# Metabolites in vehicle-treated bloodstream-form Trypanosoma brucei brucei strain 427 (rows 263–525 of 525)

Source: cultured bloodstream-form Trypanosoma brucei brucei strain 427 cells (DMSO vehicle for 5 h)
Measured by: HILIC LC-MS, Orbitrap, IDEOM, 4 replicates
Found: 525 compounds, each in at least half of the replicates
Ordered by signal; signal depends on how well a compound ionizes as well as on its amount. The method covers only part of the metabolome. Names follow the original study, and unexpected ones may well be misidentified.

{"rank": 263, "compound": "N6-(1,2-Dicarboxyethyl)-AMP"}
{"rank": 264, "compound": "Thiamine"}
{"rank": 265, "compound": "LPC O-18:2"}
{"rank": 266, "compound": "Phenylpropanoic acid"}
{"rank": 267, "compound": "Cyclic ADP-ribose"}
{"rank": 268, "compound": "PI 42:8"}
{"rank": 269, "compound": "3-(Pyrazol-1-yl)alanine"}
{"rank": 270, "compound": "4-(Trimethylammonio)but-2-enoic acid"}
{"rank": 271, "compound": "Glu-Met-Met-Met"}
{"rank": 272, "compound": "Adenosine"}
{"rank": 273, "compound": "Ribose"}
{"rank": 274, "compound": "Arginine ethyl ester"}
{"rank": 275, "compound": "PE 36:4"}
{"rank": 276, "compound": "PIP 16:0_20:2"}
{"rank": 277, "compound": "Guanine"}
{"rank": 278, "compound": "Pipecolic acid"}
{"rank": 279, "compound": "PS 34:2"}
{"rank": 280, "compound": "2-Oxoarginine"}
{"rank": 281, "compound": "Daminozide"}
{"rank": 282, "compound": "Ala-Leu-Phe-Phe"}
{"rank": 283, "compound": "CMP-N-trimethyl-2-aminoethylphosphonate"}
{"rank": 284, "compound": "PS 38:6"}
{"rank": 285, "compound": "Cer 18:0;O3/16:0"}
{"rank": 286, "compound": "Glucono-1,5-lactone 6-phosphate"}
{"rank": 287, "compound": "PS 38:5"}
{"rank": 288, "compound": "N2-Acetylaminoadipic acid"}
{"rank": 289, "compound": "FA 17:1"}
{"rank": 290, "compound": "4-Aminobutanal"}
{"rank": 291, "compound": "CTP"}
{"rank": 292, "compound": "PE 36:2"}
{"rank": 293, "compound": "Cys-Leu-Cys-Tyr"}
{"rank": 294, "compound": "dGMP"}
{"rank": 295, "compound": "Octadecanamide"}
{"rank": 296, "compound": "Ala-Met-Met-Met"}
{"rank": 297, "compound": "Ile-Pro"}
{"rank": 298, "compound": "SM 18:1;O2/12:0"}
{"rank": 299, "compound": "Phe-Val-Pro-Pro"}
{"rank": 300, "compound": "Glu-Ser-Thr"}
{"rank": 301, "compound": "N-Acetylputrescine"}
{"rank": 302, "compound": "PI 42:9"}
{"rank": 303, "compound": "Hexadecanal"}
{"rank": 304, "compound": "PA 38:5"}
{"rank": 305, "compound": "Oxooctanoic acid"}
{"rank": 306, "compound": "Hydroxyhexanoic acid"}
{"rank": 307, "compound": "4-Coumaric acid"}
{"rank": 308, "compound": "Aspergillic acid"}
{"rank": 309, "compound": "Oxononanoic acid"}
{"rank": 310, "compound": "D-Lysine"}
{"rank": 311, "compound": "PA 38:4"}
{"rank": 312, "compound": "3-Butynoic acid"}
{"rank": 313, "compound": "N-Acetylglucosaminitol"}
{"rank": 314, "compound": "Bakkenolide A"}
{"rank": 315, "compound": "LPE 20:1"}
{"rank": 316, "compound": "PA 36:3"}
{"rank": 317, "compound": "Stearoyl-CoA"}
{"rank": 318, "compound": "Rishitin"}
{"rank": 319, "compound": "N2-(1-Carboxyethyl)arginine"}
{"rank": 320, "compound": "1-O-Octadecyl-sn-glycerol"}
{"rank": 321, "compound": "Capryloylglycine"}
{"rank": 322, "compound": "Tetraethylammonium"}
{"rank": 323, "compound": "LPE 18:0"}
{"rank": 324, "compound": "Val-Arg"}
{"rank": 325, "compound": "PA 36:4"}
{"rank": 326, "compound": "Sedoheptulose 7-phosphate"}
{"rank": 327, "compound": "PA O-36:3"}
{"rank": 328, "compound": "LPA 16:0"}
{"rank": 329, "compound": "PS O-36:0"}
{"rank": 330, "compound": "Homoarginine"}
{"rank": 331, "compound": "Glycochenodeoxycholic acid"}
{"rank": 332, "compound": "PA 38:6"}
{"rank": 333, "compound": "Apiole"}
{"rank": 334, "compound": "2-Amino-6-oxoheptanedioic acid"}
{"rank": 335, "compound": "Glu-Glu-Lys"}
{"rank": 336, "compound": "Sphinganine"}
{"rank": 337, "compound": "Cer 34:2;O2"}
{"rank": 338, "compound": "dTTP"}
{"rank": 339, "compound": "Taurodeoxycholic acid"}
{"rank": 340, "compound": "LPC O-16:0"}
{"rank": 341, "compound": "5-Hydroxyindoleacetylglycine"}
{"rank": 342, "compound": "2-Aceto-2-hydroxybutanoic acid"}
{"rank": 343, "compound": "LPE 20:2"}
{"rank": 344, "compound": "4-Hydroxyphenyllactic acid"}
{"rank": 345, "compound": "N6-Methyllysine"}
{"rank": 346, "compound": "10-Formyldihydrofolic acid"}
{"rank": 347, "compound": "PI 40:8"}
{"rank": 348, "compound": "Arabitol"}
{"rank": 349, "compound": "FA 11:0"}
{"rank": 350, "compound": "2-(alpha-Hydroxyethyl)thiamine diphosphate"}
{"rank": 351, "compound": "GMP"}
{"rank": 352, "compound": "Pyridoxal"}
{"rank": 353, "compound": "Deoxyadenosine"}
{"rank": 354, "compound": "CAR 4:1"}
{"rank": 355, "compound": "FA 12:1"}
{"rank": 356, "compound": "UMP"}
{"rank": 357, "compound": "Acetyl-CoA"}
{"rank": 358, "compound": "FA 20:1"}
{"rank": 359, "compound": "1-O-Octadec-9-enyl glycerol"}
{"rank": 360, "compound": "LPC 14:0"}
{"rank": 361, "compound": "LPE O-18:2"}
{"rank": 362, "compound": "NADP+"}
{"rank": 363, "compound": "N-Decanoylglycine"}
{"rank": 364, "compound": "Cer 18:1;O2/14:0"}
{"rank": 365, "compound": "Glycerol"}
{"rank": 366, "compound": "Lignoceric acid"}
{"rank": 367, "compound": "Iridodial"}
{"rank": 368, "compound": "Octadecanal"}
{"rank": 369, "compound": "PI 34:3"}
{"rank": 370, "compound": "Tridecanoylglycine"}
{"rank": 371, "compound": "2-Methylaminoadenosine"}
{"rank": 372, "compound": "4,4'-Sulfonyldiphenol"}
{"rank": 373, "compound": "Hypotaurine"}
{"rank": 374, "compound": "CAR 3:0"}
{"rank": 375, "compound": "N-Acetylglucosamine"}
{"rank": 376, "compound": "LPA 18:1"}
{"rank": 377, "compound": "Carnosine"}
{"rank": 378, "compound": "4-Acetamidobutanoic acid"}
{"rank": 379, "compound": "Methyldodecanoic acid"}
{"rank": 380, "compound": "PI 18:2"}
{"rank": 381, "compound": "Cytidine"}
{"rank": 382, "compound": "FA 22:1"}
{"rank": 383, "compound": "PA P-34:2"}
{"rank": 384, "compound": "PG 40:8"}
{"rank": 385, "compound": "Methionine sulfone"}
{"rank": 386, "compound": "Homostachydrine"}
{"rank": 387, "compound": "Abietic acid"}
{"rank": 388, "compound": "Pentadecanoic acid"}
{"rank": 389, "compound": "PE P-20:0"}
{"rank": 390, "compound": "Uracil"}
{"rank": 391, "compound": "PE 36:5"}
{"rank": 392, "compound": "Asn-Gly-Tyr-Tyr"}
{"rank": 393, "compound": "Met-Ser"}
{"rank": 394, "compound": "(Ac)2-Lys-D-Ala"}
{"rank": 395, "compound": "MG O-16:0"}
{"rank": 396, "compound": "Behenic acid"}
{"rank": 397, "compound": "9-Hydroxynonanoic acid"}
{"rank": 398, "compound": "Erythrose"}
{"rank": 399, "compound": "Muramic acid"}
{"rank": 400, "compound": "2-Octenedioic acid"}
{"rank": 401, "compound": "CAR 4:0"}
{"rank": 402, "compound": "N-Succinylglutamic acid"}
{"rank": 403, "compound": "2-trans,6-trans-Farnesal"}
{"rank": 404, "compound": "Homocitrulline"}
{"rank": 405, "compound": "FAD"}
{"rank": 406, "compound": "LPA 20:4"}
{"rank": 407, "compound": "5-Hydroxypentanoic acid"}
{"rank": 408, "compound": "Ectoine"}
{"rank": 409, "compound": "Vinylacetylglycine"}
{"rank": 410, "compound": "Butyric acid"}
{"rank": 411, "compound": "Xylonic acid"}
{"rank": 412, "compound": "8-Amino-7-oxononanoic acid"}
{"rank": 413, "compound": "FA 18:3"}
{"rank": 414, "compound": "Hydroxyoctanoic acid"}
{"rank": 415, "compound": "Succinic semialdehyde"}
{"rank": 416, "compound": "Dihydrouridine"}
{"rank": 417, "compound": "Margaroylglycine"}
{"rank": 418, "compound": "2-Oxo-4-methylthiobutanoic acid"}
{"rank": 419, "compound": "Diethyl adipate"}
{"rank": 420, "compound": "Oxalic acid"}
{"rank": 421, "compound": "Ala-Met-Asp-Gly"}
{"rank": 422, "compound": "5beta-Pregnane-3alpha,17alpha,20alpha-triol"}
{"rank": 423, "compound": "N-Methyl-2-pyrrolidone"}
{"rank": 424, "compound": "Perillic acid"}
{"rank": 425, "compound": "Adlumine"}
{"rank": 426, "compound": "cis-12,13-Epoxy-9-octadecenoic acid"}
{"rank": 427, "compound": "Hexadecasphinganine"}
{"rank": 428, "compound": "Cer 36:1;O2"}
{"rank": 429, "compound": "LPI 18:1"}
{"rank": 430, "compound": "FA 20:2"}
{"rank": 431, "compound": "Furfural diethyl acetal"}
{"rank": 432, "compound": "Indolelactic acid"}
{"rank": 433, "compound": "Sedoheptulose"}
{"rank": 434, "compound": "LPS 18:2"}
{"rank": 435, "compound": "N-Acetylglutamine"}
{"rank": 436, "compound": "N5-Acetyl-N5-hydroxyornithine"}
{"rank": 437, "compound": "Methyl cinnamate"}
{"rank": 438, "compound": "FA 9:1"}
{"rank": 439, "compound": "12-OPDA"}
{"rank": 440, "compound": "PIP 38:4"}
{"rank": 441, "compound": "LPC 14:1"}
{"rank": 442, "compound": "LPC 2:0"}
{"rank": 443, "compound": "Glutarimide"}
{"rank": 444, "compound": "N-Acetylmethionine"}
{"rank": 445, "compound": "Sucrose"}
{"rank": 446, "compound": "FA 8:1"}
{"rank": 447, "compound": "O-Acetylhomoserine"}
{"rank": 448, "compound": "4-Hydroxyglutamate semialdehyde"}
{"rank": 449, "compound": "N-Butyryl-homoserine lactone"}
{"rank": 450, "compound": "Acetoacetic acid"}
{"rank": 451, "compound": "CDP"}
{"rank": 452, "compound": "FA 10:0;OH"}
{"rank": 453, "compound": "dATP"}
{"rank": 454, "compound": "Allantoin"}
{"rank": 455, "compound": "Ethyl 3-hydroxyhexanoate"}
{"rank": 456, "compound": "3-Deoxygalactose"}
{"rank": 457, "compound": "Cys-Ser"}
{"rank": 458, "compound": "Guanidoacetic acid"}
{"rank": 459, "compound": "N-Methylethanolamine phosphate"}
{"rank": 460, "compound": "dTDP"}
{"rank": 461, "compound": "cis-Aconitic acid"}
{"rank": 462, "compound": "Dopamine"}
{"rank": 463, "compound": "Imidazoleacetic acid"}
{"rank": 464, "compound": "Sulfoacetic acid"}
{"rank": 465, "compound": "Isovalerylglutamic acid"}
{"rank": 466, "compound": "PE-Cer 16:1;O2/16:0"}
{"rank": 467, "compound": "LPE 22:6"}
{"rank": 468, "compound": "FMN"}
{"rank": 469, "compound": "Limonene-1,2-diol"}
{"rank": 470, "compound": "3-Propylmalic acid"}
{"rank": 471, "compound": "Ala-Leu-Met-Val"}
{"rank": 472, "compound": "LPE 16:2"}
{"rank": 473, "compound": "PG 40:9"}
{"rank": 474, "compound": "Phosphate"}
{"rank": 475, "compound": "Ile-Lys-Lys-Ser"}
{"rank": 476, "compound": "5-Hydroxyferulic acid"}
{"rank": 477, "compound": "Acetyl phosphate"}
{"rank": 478, "compound": "Asp-Cys-Cys-Ser"}
{"rank": 479, "compound": "Asn-Val-Asn-Ser"}
{"rank": 480, "compound": "7-Methylguanine"}
{"rank": 481, "compound": "Glucono-1,5-lactone"}
{"rank": 482, "compound": "Methylimidazoleacetic acid"}
{"rank": 483, "compound": "Dihydroneopterin phosphate"}
{"rank": 484, "compound": "2,5-Dihydroxypyridine"}
{"rank": 485, "compound": "dCTP"}
{"rank": 486, "compound": "alpha-D-Galactosyl-N-acetyllactosamine"}
{"rank": 487, "compound": "PS O-18:0"}
{"rank": 488, "compound": "PIP 38:5"}
{"rank": 489, "compound": "5-Methylthioribose"}
{"rank": 490, "compound": "FA 14:1"}
{"rank": 491, "compound": "Deoxymannojirimycin"}
{"rank": 492, "compound": "Chitobiose"}
{"rank": 493, "compound": "1-Methylhydantoin"}
{"rank": 494, "compound": "Urocanic acid"}
{"rank": 495, "compound": "Furfural"}
{"rank": 496, "compound": "1,3,5-Trimethoxybenzene"}
{"rank": 497, "compound": "Hydroxymethylphosphonic acid"}
{"rank": 498, "compound": "p-Aminobenzoyl glutamate"}
{"rank": 499, "compound": "Dethiobiotin"}
{"rank": 500, "compound": "cis-Homo3aconitic acid"}
{"rank": 501, "compound": "dADP"}
{"rank": 502, "compound": "Lacto-N-tetraose"}
{"rank": 503, "compound": "S-Allylcysteine"}
{"rank": 504, "compound": "IMP"}
{"rank": 505, "compound": "4-Methylglutamic acid"}
{"rank": 506, "compound": "Asn-Val-Asn-Asn"}
{"rank": 507, "compound": "gamma-Glutamyl-gamma-aminobutyraldehyde"}
{"rank": 508, "compound": "Sphinganine 1-phosphate"}
{"rank": 509, "compound": "Chenodeoxycholic acid"}
{"rank": 510, "compound": "CMP"}
{"rank": 511, "compound": "Ile-Gly-Met"}
{"rank": 512, "compound": "Isoleucyl-Alanine"}
{"rank": 513, "compound": "N-Lauroylglycine"}
{"rank": 514, "compound": "3-beta-D-Galactosyl-sn-glycerol"}
{"rank": 515, "compound": "beta-D-Digitalopyranose"}
{"rank": 516, "compound": "3,6,8-Trimethylallantoin"}
{"rank": 517, "compound": "Phe-Asp-Asp"}
{"rank": 518, "compound": "11-Hydroxy-9,10-dihydrojasmonic acid"}
{"rank": 519, "compound": "Arg-Cys-Cys-Tyr"}
{"rank": 520, "compound": "Cystine"}
{"rank": 521, "compound": "Formylmethionyl-leucyl-phenylalanine methyl ester"}
{"rank": 522, "compound": "Ala-Asp-Asp-Gln"}
{"rank": 523, "compound": "Ile-Arg"}
{"rank": 524, "compound": "3-Deoxy-D-manno-octulosonic acid 8-phosphate"}
{"rank": 525, "compound": "Caproylcholine"}